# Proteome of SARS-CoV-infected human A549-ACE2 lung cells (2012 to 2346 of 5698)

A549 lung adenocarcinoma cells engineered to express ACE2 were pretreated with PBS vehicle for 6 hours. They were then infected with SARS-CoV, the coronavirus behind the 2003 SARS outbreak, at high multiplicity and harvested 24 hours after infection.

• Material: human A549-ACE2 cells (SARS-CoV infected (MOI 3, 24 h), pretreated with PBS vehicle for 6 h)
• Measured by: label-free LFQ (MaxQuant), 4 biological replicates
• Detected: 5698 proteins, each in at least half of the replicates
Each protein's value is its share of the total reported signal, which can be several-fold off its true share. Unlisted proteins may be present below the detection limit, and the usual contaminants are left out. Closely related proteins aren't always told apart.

Neurobeachin-like protein 2 (NBEAL2) [Q6ZNJ1]: 72 ppm; Neuronal cell adhesion molecule (NRCAM) [Q92823]: 72 ppm; Ribosome biogenesis protein NSA2 homolog (NSA2) [O95478]: 72 ppm; Unconventional myosin-XVIIIa (MYO18A) [Q92614]: 72 ppm; Cleavage stimulation factor subunit 2 (CSTF2) [P33240]: 72 ppm; Peroxisomal biogenesis factor 19 (PEX19) [P40855]: 72 ppm; ADP-ribosylation factor 6 (ARF6) [P62330]: 72 ppm; Probable cytosolic iron-sulfur protein assembly protein CIAO1 (CIAO1) [O76071]: 72 ppm.
Replication factor C subunit 3 (RFC3) [P40938]: 72 ppm; Unconventional myosin-Ie (MYO1E) [Q12965]: 72 ppm; E3 SUMO-protein ligase CBX4 (CBX4) [O00257]: 72 ppm; Squalene synthase (FDFT1) [P37268]: 72 ppm; ER lumen protein-retaining receptor 1 (KDELR1) [P24390]: 72 ppm; Large ribosomal subunit protein mL63 (MRPL57) [Q9BQC6]: 72 ppm; Gem-associated protein 5 (GEMIN5) [Q8TEQ6]: 72 ppm; AP-1 complex subunit beta-1 (AP1B1) [Q10567]: 72 ppm.
LIM and cysteine-rich domains protein 1 (LMCD1) [Q9NZU5]: 72 ppm; Dedicator of cytokinesis protein 10 (DOCK10) [Q96BY6]: 72 ppm; Translin-associated protein X (TSNAX) [Q99598]: 72 ppm; Ubiquitin-like protein 5 (UBL5) [Q9BZL1]: 72 ppm; YLP motif-containing protein 1 (YLPM1) [P49750]: 72 ppm; NADH dehydrogenase [ubiquinone] 1 subunit C2 (NDUFC2/NDUFC2-KCTD14) [O95298]: 72 ppm; Ankycorbin (RAI14) [Q9P0K7]: 72 ppm; Serine/threonine-protein phosphatase 1 regulatory subunit 10 (PPP1R10) [Q96QC0]: 71 ppm.
Lysocardiolipin acyltransferase 1 (LCLAT1) [Q6UWP7]: 71 ppm; STAM-binding protein (STAMBP) [O95630]: 71 ppm; Transcription elongation regulator 1 (TCERG1) [O14776]: 71 ppm; Exosome complex component RRP42 (EXOSC7) [Q15024]: 71 ppm; E3 ubiquitin-protein ligase NEDD4 (NEDD4) [P46934]: 71 ppm; Pre-rRNA-processing protein TSR1 homolog (TSR1) [Q2NL82]: 71 ppm; Poly(A)-specific ribonuclease PARN (PARN) [O95453]: 71 ppm; Phosphoribosyl pyrophosphate synthase-associated protein 1 (PRPSAP1) [Q14558]: 71 ppm.
Striatin (STRN) [O43815]: 71 ppm; Lanosterol 14-alpha demethylase (CYP51A1) [Q16850]: 71 ppm; COP9 signalosome complex subunit 7a (COPS7A) [Q9UBW8]: 71 ppm; RNA-binding protein 42 (RBM42) [Q9BTD8]: 71 ppm; Endophilin-B1 (SH3GLB1) [Q9Y371]: 71 ppm; CCAAT/enhancer-binding protein zeta (CEBPZ) [Q03701]: 71 ppm; Coiled-coil domain-containing protein 6 (CCDC6) [Q16204]: 71 ppm; Small subunit processome component 20 homolog (UTP20) [O75691]: 71 ppm.
tRNA (adenine(58)-N(1))-methyltransferase non-catalytic subunit TRM6 (TRMT6) [Q9UJA5]: 71 ppm; DNA fragmentation factor subunit alpha (DFFA) [O00273]: 70 ppm; Acetyl-coenzyme A transporter 1 (SLC33A1) [O00400]: 70 ppm; Ribosomal RNA-processing protein 7 homolog A (RRP7A) [Q9Y3A4]: 70 ppm; Lysosomal acid glucosylceramidase (GBA1) [P04062]: 70 ppm; HLA class I histocompatibility antigen, C alpha chain (HLA-C) [P10321]: 70 ppm; RNA-binding motif, single-stranded-interacting protein 1 (RBMS1) [P29558]: 70 ppm; Pre-mRNA-splicing factor SPF27 (BCAS2) [O75934]: 70 ppm.
OCIA domain-containing protein 2 (OCIAD2) [Q56VL3]: 70 ppm; Exosome complex component 10 (EXOSC10) [Q01780]: 70 ppm; Pyruvate carboxylase, mitochondrial (PC) [P11498]: 70 ppm; Tubulin--tyrosine ligase-like protein 12 (TTLL12) [Q14166]: 70 ppm; Guanine nucleotide-binding protein-like 3 (GNL3) [Q9BVP2]: 70 ppm; Mitochondrial dicarboxylate carrier (SLC25A10) [Q9UBX3]: 70 ppm; Immunity-related GTPase family Q protein (IRGQ) [Q8WZA9]: 70 ppm; Histone deacetylase complex subunit SAP18 (SAP18) [O00422]: 70 ppm.
Mitochondrial adenyl nucleotide antiporter SLC25A24 (SLC25A24) [Q6NUK1]: 70 ppm; Zinc finger CCCH domain-containing protein 4 (ZC3H4) [Q9UPT8]: 70 ppm; Thymidylate synthase (TYMS) [P04818]: 70 ppm; Phosducin-like protein 3 (PDCL3) [Q9H2J4]: 70 ppm; Probable ATP-dependent RNA helicase DDX47 (DDX47) [Q9H0S4]: 70 ppm; Electrogenic aspartate/glutamate antiporter SLC25A13, mitochondrial (SLC25A13) [Q9UJS0]: 70 ppm; TBC1 domain family member 9B (TBC1D9B) [Q66K14]: 69 ppm; Toll-interacting protein (TOLLIP) [Q9H0E2]: 69 ppm.
Atlastin-2 (ATL2) [Q8NHH9]: 69 ppm; Cell surface hyaluronidase CEMIP2 (CEMIP2) [Q9UHN6]: 69 ppm; NADH dehydrogenase [ubiquinone] 1 alpha subcomplex subunit 9, mitochondrial (NDUFA9) [Q16795]: 69 ppm; Flotillin-1 (FLOT1) [O75955]: 69 ppm; SWI/SNF complex subunit SMARCC1 (SMARCC1) [Q92922]: 69 ppm; Aspartyl aminopeptidase (DNPEP) [Q9ULA0]: 69 ppm; 3-ketoacyl-CoA thiolase, peroxisomal (ACAA1) [P09110]: 69 ppm; Chromatin assembly factor 1 subunit B (CHAF1B) [Q13112]: 69 ppm.
Mediator of RNA polymerase II transcription subunit 23 (MED23) [Q9ULK4]: 69 ppm; Dihydrolipoyllysine-residue acetyltransferase component of pyruvate dehydrogenase complex, mitochondrial (DLAT) [P10515]: 69 ppm; Tapasin (TAPBP) [O15533]: 69 ppm; Bifunctional arginine demethylase and lysyl-hydroxylase JMJD6 (JMJD6) [Q6NYC1]: 69 ppm; Small ribosomal subunit protein mS23 (MRPS23) [Q9Y3D9]: 69 ppm; Dual specificity mitogen-activated protein kinase kinase 4 (MAP2K4) [P45985]: 69 ppm; RNA-binding protein 12B (RBM12B) [Q8IXT5]: 69 ppm; Death-associated protein 1 (DAP) [P51397]: 69 ppm.
Lysophosphatidylserine lipase ABHD12 (ABHD12) [Q8N2K0]: 68 ppm; Guanine nucleotide-binding protein G(i) subunit alpha-1 (GNAI1) [P63096]: 68 ppm; RNA-binding protein NOB1 (NOB1) [Q9ULX3]: 68 ppm; Phosphatidylinositol transfer protein alpha isoform (PITPNA) [Q00169]: 68 ppm; Dolichyl-diphosphooligosaccharide--protein glycosyltransferase subunit STT3A (STT3A) [P46977]: 68 ppm; Cullin-1 (CUL1) [Q13616]: 68 ppm; Zinc finger CCCH-type with G patch domain-containing protein (ZGPAT) [Q8N5A5]: 68 ppm; Interferon-inducible double-stranded RNA-dependent protein kinase activator A (PRKRA) [O75569]: 68 ppm.
Vinexin (SORBS3) [O60504]: 68 ppm; Cytospin-A (SPECC1L) [Q69YQ0]: 68 ppm; Semaphorin-4B (SEMA4B) [Q9NPR2]: 68 ppm; Succinate dehydrogenase cytochrome b560 subunit, mitochondrial (SDHC) [Q99643]: 68 ppm; Small ribosomal subunit protein mS26 (MRPS26) [Q9BYN8]: 68 ppm; Deoxyribose-phosphate aldolase (DERA) [Q9Y315]: 67 ppm; Transcriptional repressor protein YY1 (YY1) [P25490]: 67 ppm; 3'(2'),5'-bisphosphate nucleotidase 1 (BPNT1) [O95861]: 67 ppm.
Probable ATP-dependent RNA helicase DDX56 (DDX56) [Q9NY93]: 67 ppm; Nuclear pore complex protein Nup205 (NUP205) [Q92621]: 67 ppm; Ras-related protein R-Ras (RRAS) [P10301]: 67 ppm; Protein phosphatase 1A (PPM1A) [P35813]: 67 ppm; Cell division cycle protein 27 homolog (CDC27) [P30260]: 67 ppm; TNF receptor-associated factor 2 (TRAF2) [Q12933]: 67 ppm; Coiled-coil domain-containing protein 97 (CCDC97) [Q96F63]: 67 ppm; SPATS2-like protein (SPATS2L) [Q9NUQ6]: 67 ppm.
NEDD8-activating enzyme E1 catalytic subunit (UBA3) [Q8TBC4]: 67 ppm; 45 kDa calcium-binding protein (SDF4) [Q9BRK5]: 67 ppm; Astrocytic phosphoprotein PEA-15 (PEA15) [Q15121]: 67 ppm; Tumor necrosis factor receptor superfamily member 10B (TNFRSF10B) [O14763]: 67 ppm; HBS1-like protein (HBS1L) [Q9Y450]: 67 ppm; Exosome complex component MTR3 (EXOSC6) [Q5RKV6]: 67 ppm; RAB6-interacting golgin (GORAB) [Q5T7V8]: 67 ppm; BPTF-associated chromatin complex component 1 (BACC1) [Q8IXM2]: 67 ppm.
Small ribosomal subunit protein bS6m (MRPS6) [P82932]: 67 ppm; Cancer-related nucleoside-triphosphatase (NTPCR) [Q9BSD7]: 67 ppm; Nuclear pore complex protein Nup85 (NUP85) [Q9BW27]: 67 ppm; Phosphorylase b kinase regulatory subunit alpha, skeletal muscle isoform (PHKA1) [P46020]: 67 ppm; Septin-10 (SEPTIN10) [Q9P0V9]: 67 ppm; Serine/threonine-protein kinase SMG1 (SMG1) [Q96Q15]: 67 ppm; Metalloreductase STEAP3 (STEAP3) [Q658P3]: 67 ppm; Ribosomal RNA small subunit methyltransferase NEP1 (EMG1) [Q92979]: 66 ppm.
DNA ligase 1 (LIG1) [P18858]: 66 ppm; Dual specificity mitogen-activated protein kinase kinase 3 (MAP2K3) [P46734]: 66 ppm; Ubiquitin-conjugating enzyme E2 C (UBE2C) [O00762]: 66 ppm; Glycogenin-1 (GYG1) [P46976]: 66 ppm; Survival of motor neuron-related-splicing factor 30 (SMNDC1) [O75940]: 66 ppm; Melanophilin (MLPH) [Q9BV36]: 66 ppm; Fragile X messenger ribonucleoprotein 1 (FMR1) [Q06787]: 66 ppm; Cytosolic Fe-S cluster assembly factor NUBP1 (NUBP1) [P53384]: 66 ppm.
Protein PIMREG (PIMREG) [Q9BSJ6]: 66 ppm; Caveolae-associated protein 2 (CAVIN2) [O95810]: 66 ppm; Small ribosomal subunit protein mS39 (PTCD3) [Q96EY7]: 66 ppm; Rho GTPase-activating protein 29 (ARHGAP29) [Q52LW3]: 66 ppm; Ras suppressor protein 1 (RSU1) [Q15404]: 66 ppm; Golgi resident protein GCP60 (ACBD3) [Q9H3P7]: 66 ppm; Myosin-14 (MYH14) [Q7Z406]: 66 ppm; Phospholipase A-2-activating protein (PLAA) [Q9Y263]: 66 ppm.
2'-5'-oligoadenylate synthase 3 (OAS3) [Q9Y6K5]: 66 ppm; Protein arginine N-methyltransferase 3 (PRMT3) [O60678]: 66 ppm; Large ribosomal subunit protein uL3m (MRPL3) [P09001]: 66 ppm; Elongation factor-like GTPase 1 (EFL1) [Q7Z2Z2]: 66 ppm; Motile sperm domain-containing protein 2 (MOSPD2) [Q8NHP6]: 66 ppm; Rho GTPase-activating protein 18 (ARHGAP18) [Q8N392]: 66 ppm; Nuclear receptor subfamily 0 group B member 1 (NR0B1) [P51843]: 66 ppm; Striatin-3 (STRN3) [Q13033]: 65 ppm.
Insulin-like growth factor 2 mRNA-binding protein 3 (IGF2BP3) [O00425]: 65 ppm; Zinc finger RNA-binding protein (ZFR) [Q96KR1]: 65 ppm; Carboxypeptidase D (CPD) [O75976]: 65 ppm; BOS complex subunit NCLN (NCLN) [Q969V3]: 65 ppm; N-acetyl-D-glucosamine kinase (NAGK) [Q9UJ70]: 65 ppm; Small ribosomal subunit protein uS12m (MRPS12) [O15235]: 65 ppm; Short-chain dehydrogenase/reductase 3 (DHRS3) [O75911]: 65 ppm; Adenosine kinase (ADK) [P55263]: 65 ppm.
CCAAT/enhancer-binding protein beta (CEBPB) [P17676]: 65 ppm; U4/U6.U5 tri-snRNP-associated protein 1 (SART1) [O43290]: 65 ppm; Serine/threonine-protein phosphatase 6 regulatory subunit 1 (PPP6R1) [Q9UPN7]: 65 ppm; Anoctamin-10 (ANO10) [Q9NW15]: 65 ppm; Armadillo repeat-containing protein 1 (ARMC1) [Q9NVT9]: 65 ppm; Small ribosomal subunit protein mS35 (MRPS35) [P82673]: 65 ppm; Ubiquitin-associated protein 2 (UBAP2) [Q5T6F2]: 65 ppm; Ubiquitin-conjugating enzyme E2 T (UBE2T) [Q9NPD8]: 65 ppm.
Utrophin (UTRN) [P46939]: 65 ppm; Small ribosomal subunit protein mS22 (MRPS22) [P82650]: 65 ppm; Gamma-glutamylcyclotransferase (GGCT) [O75223]: 65 ppm; SWI/SNF-related matrix-associated actin-dependent regulator of chromatin subfamily B member 1 (SMARCB1) [Q12824]: 65 ppm; Fibronectin type III domain-containing protein 3B (FNDC3B) [Q53EP0]: 65 ppm; Myeloid-derived growth factor (MYDGF) [Q969H8]: 65 ppm; Proliferation marker protein Ki-67 (MKI67) [P46013]: 64 ppm; NACHT, LRR and PYD domains-containing protein 2 (NLRP2) [Q9NX02]: 64 ppm.
Non-homologous end-joining factor 1 (NHEJ1) [Q9H9Q4]: 64 ppm; AP-3 complex subunit mu-1 (AP3M1) [Q9Y2T2]: 64 ppm; Pleiotropic regulator 1 (PLRG1) [O43660]: 64 ppm; Spliceosome associated factor 3, U4/U6 recycling protein (SART3) [Q15020]: 64 ppm; DNA-directed RNA polymerase II subunit RPB11-a (POLR2J/POLR2J2/POLR2J3) [P52435]: 64 ppm; Protein mono-ADP-ribosyltransferase PARP4 (PARP4) [Q9UKK3]: 64 ppm; Rabankyrin-5 (ANKFY1) [Q9P2R3]: 64 ppm; Dolichyl-diphosphooligosaccharide--protein glycosyltransferase subunit MAGT1 (MAGT1) [Q9H0U3]: 64 ppm.
Pyridoxal phosphate homeostasis protein (PLPBP) [O94903]: 64 ppm; U3 small nucleolar RNA-associated protein 18 homolog (UTP18) [Q9Y5J1]: 64 ppm; SHC-transforming protein 1 (SHC1) [P29353]: 64 ppm; Band 4.1-like protein 2 (EPB41L2) [O43491]: 64 ppm; E3 ubiquitin-protein ligase RNF126 (RNF126) [Q9BV68]: 64 ppm; Small ribosomal subunit protein bS1m (MRPS28) [Q9Y2Q9]: 64 ppm; Casein kinase I isoform alpha (CSNK1A1/CSNK1A1L) [P48729]: 64 ppm; Symplekin (SYMPK) [Q92797]: 64 ppm.
Actin-binding LIM protein 1 (ABLIM1) [O14639]: 64 ppm; ADP-ribosylation factor-like protein 6-interacting protein 4 (ARL6IP4) [Q66PJ3]: 64 ppm; Xin actin-binding repeat-containing protein 2 (XIRP2) [A4UGR9]: 64 ppm; E3 ubiquitin-protein ligase HECTD1 (HECTD1) [Q9ULT8]: 64 ppm; Inosine-5'-monophosphate dehydrogenase 1 (IMPDH1) [P20839]: 64 ppm; V-type proton ATPase subunit F (ATP6V1F) [Q16864]: 64 ppm; Luc7-like protein 3 (LUC7L3) [O95232]: 64 ppm; Large ribosomal subunit protein bL27m (MRPL27) [Q9P0M9]: 63 ppm.
Galactokinase (GALK1) [P51570]: 63 ppm; Stromal interaction molecule 1 (STIM1) [Q13586]: 63 ppm; Oncostatin-M-specific receptor subunit beta (OSMR) [Q99650]: 63 ppm; Tripeptidyl-peptidase 1 (TPP1) [O14773]: 63 ppm; Acylamino-acid-releasing enzyme (APEH) [P13798]: 63 ppm; Nipped-B-like protein (NIPBL) [Q6KC79]: 63 ppm; AP-2 complex subunit sigma (AP2S1) [P53680]: 63 ppm; Cleavage stimulation factor subunit 1 (CSTF1) [Q05048]: 63 ppm.
Protein SDA1 homolog (SDAD1) [Q9NVU7]: 63 ppm; Oxaloacetate tautomerase FAHD1, mitochondrial (FAHD1) [Q6P587]: 63 ppm; Small nuclear ribonucleoprotein F (SNRPF) [P62306]: 63 ppm; Ribonuclease P protein subunit p30 (RPP30) [P78346]: 63 ppm; Synaptojanin-2-binding protein (SYNJ2BP) [P57105]: 63 ppm; DNA mismatch repair protein Msh2 (MSH2) [P43246]: 63 ppm; NADH dehydrogenase [ubiquinone] iron-sulfur protein 8, mitochondrial (NDUFS8) [O00217]: 63 ppm; NADH dehydrogenase [ubiquinone] 1 beta subcomplex subunit 5, mitochondrial (NDUFB5) [O43674]: 63 ppm.
ATP-binding cassette sub-family C member 2 (ABCC2) [Q92887]: 63 ppm; Zinc finger CCCH domain-containing protein 14 (ZC3H14) [Q6PJT7]: 63 ppm; Translocation protein SEC62 (SEC62) [Q99442]: 63 ppm; Large ribosomal subunit protein uL2m (MRPL2) [Q5T653]: 62 ppm; Isoamyl acetate-hydrolyzing esterase 1 homolog (IAH1) [Q2TAA2]: 62 ppm; Etoposide-induced protein 2.4 homolog (EI24) [O14681]: 62 ppm; KIF-binding protein (KIFBP) [Q96EK5]: 62 ppm; Histone-arginine methyltransferase CARM1 (CARM1) [Q86X55]: 62 ppm.
Vacuole membrane protein 1 (VMP1) [Q96GC9]: 62 ppm; Zinc finger protein 512B (ZNF512B) [Q96KM6]: 62 ppm, found in 2 of 4; Ubiquitin-like domain-containing CTD phosphatase 1 (UBLCP1) [Q8WVY7]: 62 ppm; Ubiquitin-like-conjugating enzyme ATG3 (ATG3) [Q9NT62]: 62 ppm; F-box-like/WD repeat-containing protein TBL1XR1 (TBL1XR1) [Q9BZK7]: 62 ppm; Nuclear pore membrane glycoprotein 210 (NUP210) [Q8TEM1]: 62 ppm; Nucleoside diphosphate kinase, mitochondrial (NME4) [O00746]: 62 ppm; DNA-directed RNA polymerases I and III subunit RPAC1 (POLR1C) [O15160]: 62 ppm.
ATP-binding cassette sub-family D member 3 (ABCD3) [P28288]: 62 ppm; Alanyl-tRNA editing protein Aarsd1 (AARSD1) [Q9BTE6]: 62 ppm; Glycogen synthase kinase-3 alpha (GSK3A) [P49840]: 62 ppm; Sister chromatid cohesion protein PDS5 homolog A (PDS5A) [Q29RF7]: 62 ppm; Ran-binding protein 3 (RANBP3) [Q9H6Z4]: 62 ppm; Pre-mRNA-splicing factor ATP-dependent RNA helicase PRP16 (DHX38) [Q92620]: 62 ppm; Pogo transposable element with ZNF domain (POGZ) [Q7Z3K3]: 62 ppm; Signal peptidase complex catalytic subunit SEC11A (SEC11A) [P67812]: 62 ppm.
Microtubule-associated protein RP/EB family member 2 (MAPRE2) [Q15555]: 62 ppm; Endoplasmic reticulum-Golgi intermediate compartment protein 3 (ERGIC3) [Q9Y282]: 62 ppm; Paxillin (PXN) [P49023]: 61 ppm; Prostaglandin E synthase 2 (PTGES2) [Q9H7Z7]: 61 ppm; Calmin (CLMN) [Q96JQ2]: 61 ppm; Casein kinase II subunit alpha' (CSNK2A2) [P19784]: 61 ppm; Mitochondrial import inner membrane translocase subunit Tim8 A (TIMM8A) [O60220]: 61 ppm; Serine/threonine-protein phosphatase 4 regulatory subunit 2 (PPP4R2) [Q9NY27]: 61 ppm.
Probable helicase senataxin (SETX) [Q7Z333]: 61 ppm; Rab3 GTPase-activating protein catalytic subunit (RAB3GAP1) [Q15042]: 61 ppm; Guanine nucleotide-binding protein subunit alpha-13 (GNA13) [Q14344]: 61 ppm; MMS19 nucleotide excision repair protein homolog (MMS19) [Q96T76]: 61 ppm; Tyrosine-protein phosphatase non-receptor type 1 (PTPN1) [P18031]: 61 ppm; Pre-mRNA-processing factor 40 homolog A (PRPF40A) [O75400]: 61 ppm; PIH1 domain-containing protein 1 (PIH1D1) [Q9NWS0]: 61 ppm; Small ribosomal subunit protein uS10m (MRPS10) [P82664]: 61 ppm.
Alpha-parvin (PARVA) [Q9NVD7]: 61 ppm; Large ribosomal subunit protein uL29m (MRPL47) [Q9HD33]: 61 ppm; Ras-related protein Rab-9A (RAB9A) [P51151]: 61 ppm; Mapk-regulated corepressor-interacting protein 1 (MCRIP1) [C9JLW8]: 61 ppm; DnaJ homolog subfamily C member 3 (DNAJC3) [Q13217]: 61 ppm; Retinol dehydrogenase 10 (RDH10) [Q8IZV5]: 61 ppm; Beta-hexosaminidase subunit beta (HEXB) [P07686]: 61 ppm; Bifunctional UDP-N-acetylglucosamine 2-epimerase/N-acetylmannosamine kinase (GNE) [Q9Y223]: 61 ppm.
BRI3-binding protein (BRI3BP) [Q8WY22]: 60 ppm; Active breakpoint cluster region-related protein (ABR) [Q12979]: 60 ppm; Nucleoporin SEH1 (SEH1L) [Q96EE3]: 60 ppm; Cyclin-K (CCNK) [O75909]: 60 ppm; Transmembrane emp24 domain-containing protein 3 (TMED3) [Q9Y3Q3]: 60 ppm; Vacuolar protein sorting-associated protein 51 homolog (VPS51) [Q9UID3]: 60 ppm; Large ribosomal subunit protein mL44 (MRPL44) [Q9H9J2]: 60 ppm; Pyrroline-5-carboxylate reductase 3 (PYCR3) [Q53H96]: 60 ppm.
Protein FAM98B (FAM98B) [Q52LJ0]: 60 ppm; U6 snRNA-associated Sm-like protein LSm1 (LSM1) [O15116]: 60 ppm; Small ribosomal subunit protein mS31 (MRPS31) [Q92665]: 60 ppm; Ras-related protein Rab-5B (RAB5B) [P61020]: 60 ppm; Sorting nexin-6 (SNX6) [Q9UNH7]: 60 ppm; Probable E3 ubiquitin-protein ligase HERC4 (HERC4) [Q5GLZ8]: 60 ppm; Zinc finger CCCH domain-containing protein 18 (ZC3H18) [Q86VM9]: 60 ppm; Tyrosine-protein phosphatase non-receptor type substrate 1 (SIRPA/SIRPB1) [P78324]: 60 ppm.
Translocation protein SEC63 homolog (SEC63) [Q9UGP8]: 60 ppm; Coatomer subunit zeta-1 (COPZ1) [P61923]: 60 ppm; Transmembrane protein 106B (TMEM106B) [Q9NUM4]: 60 ppm; NADH dehydrogenase [ubiquinone] 1 alpha subcomplex subunit 3 (NDUFA3) [O95167]: 60 ppm; Protein phosphatase 3 catalytic subunit alpha (PPP3CA) [Q08209]: 60 ppm; Rho guanine nucleotide exchange factor 18 (ARHGEF18) [Q6ZSZ5]: 60 ppm; Cytochrome c oxidase subunit 7A2, mitochondrial (COX7A2) [P14406]: 60 ppm; Tyrosine-protein kinase BAZ1B (BAZ1B) [Q9UIG0]: 59 ppm.
Polyglutamine-binding protein 1 (PQBP1) [O60828]: 59 ppm; Nucleoporin p58/p45 (NUP58) [Q9BVL2]: 59 ppm; Lysosomal alpha-glucosidase (GAA) [P10253]: 59 ppm; Striatin-4 (STRN4) [Q9NRL3]: 59 ppm; 5'-3' exonuclease PLD3 (PLD3) [Q8IV08]: 59 ppm; Translation initiation factor eIF2B subunit gamma (EIF2B3) [Q9NR50]: 59 ppm; Adenosine deaminase (ADA) [P00813]: 59 ppm; tRNA methyltransferase 10 homolog C (TRMT10C) [Q7L0Y3]: 59 ppm.
Epsin-1 (EPN1) [Q9Y6I3]: 59 ppm; Galectin-8 (LGALS8) [O00214]: 59 ppm; Cyclin-dependent kinase 11B (CDK11B) [P21127]: 59 ppm; Kinetochore protein Spc24 (SPC24) [Q8NBT2]: 59 ppm; E3 ubiquitin-protein ligase RNF123 (RNF123) [Q5XPI4]: 59 ppm; Glycerol-3-phosphate phosphatase (PGP) [A6NDG6]: 59 ppm; Exosome complex exonuclease RRP44 (DIS3) [Q9Y2L1]: 59 ppm; 4-trimethylaminobutyraldehyde dehydrogenase (ALDH9A1) [P49189]: 59 ppm.
GTP-binding protein Rheb (RHEB) [Q15382]: 59 ppm; Serine hydroxymethyltransferase, cytosolic (SHMT1) [P34896]: 59 ppm; Heat shock 70 kDa protein 4L (HSPA4L) [O95757]: 59 ppm; Sulfate transporter (SLC26A2) [P50443]: 59 ppm; Macrosialin (CD68) [P34810]: 59 ppm; Dimethyladenosine transferase 2, mitochondrial (TFB2M) [Q9H5Q4]: 59 ppm; Dynactin subunit 3 (DCTN3) [O75935]: 59 ppm; Protein phosphatase 1 regulatory subunit 14A (PPP1R14A) [Q96A00]: 59 ppm.
Nucleolar protein 14 (NOP14) [P78316]: 59 ppm; E3 ubiquitin-protein ligase TRIP12 (TRIP12) [Q14669]: 59 ppm; Large ribosomal subunit protein mL38 (MRPL38) [Q96DV4]: 58 ppm; N-alpha-acetyltransferase 38, NatC auxiliary subunit (NAA38) [Q9BRA0]: 58 ppm; Cyclin-dependent kinases regulatory subunit 1 (CKS1B) [P61024]: 58 ppm; Transcriptional repressor p66-beta (GATAD2B) [Q8WXI9]: 58 ppm; Transmembrane 9 superfamily member 1 (TM9SF1) [O15321]: 58 ppm; Ribosomal RNA-processing protein 8 (RRP8) [O43159]: 58 ppm.
Glycogen synthase kinase-3 beta (GSK3B) [P49841]: 58 ppm; COMM domain-containing protein 2 (COMMD2) [Q86X83]: 58 ppm; Protein Red (IK) [Q13123]: 58 ppm; Ras association domain-containing protein 7 (RASSF7) [Q02833]: 58 ppm; SWI/SNF-related matrix-associated actin-dependent regulator of chromatin subfamily D member 1 (SMARCD1) [Q96GM5]: 58 ppm; Glutathione hydrolase 1 proenzyme (GGT1/GGT3P) [P19440]: 58 ppm; Polyribonucleotide nucleotidyltransferase 1, mitochondrial (PNPT1) [Q8TCS8]: 58 ppm; U3 small nucleolar RNA-associated protein 14 homolog A (UTP14A) [Q9BVJ6]: 58 ppm.
Cleavage and polyadenylation specificity factor subunit 3 (CPSF3) [Q9UKF6]: 58 ppm; Cysteine desulfurase (NFS1) [Q9Y697]: 58 ppm; Ras-related protein Ral-A (RALA) [P11233]: 58 ppm; Dynamin-like GTPase OPA1, mitochondrial (OPA1) [O60313]: 58 ppm; Acyl-coenzyme A thioesterase 13 (ACOT13) [Q9NPJ3]: 58 ppm; Hexokinase HKDC1 (HKDC1) [Q2TB90]: 58 ppm; Triokinase/FMN cyclase (TKFC) [Q3LXA3]: 58 ppm; Low-density lipoprotein receptor-related protein 12 (LRP12) [Q9Y561]: 58 ppm.
Double-strand break repair protein MRE11 (MRE11) [P49959]: 58 ppm; Zinc finger protein 787 (ZNF787) [Q6DD87]: 58 ppm; DnaJ homolog subfamily C member 10 (DNAJC10) [Q8IXB1]: 58 ppm; Delta(24)-sterol reductase (DHCR24) [Q15392]: 58 ppm; Structural maintenance of chromosomes flexible hinge domain-containing protein 1 (SMCHD1) [A6NHR9]: 58 ppm; Mitochondrial disaggregase (CLPB) [Q9H078]: 58 ppm; Ubiquitin-conjugating enzyme E2 G2 (UBE2G2) [P60604]: 58 ppm.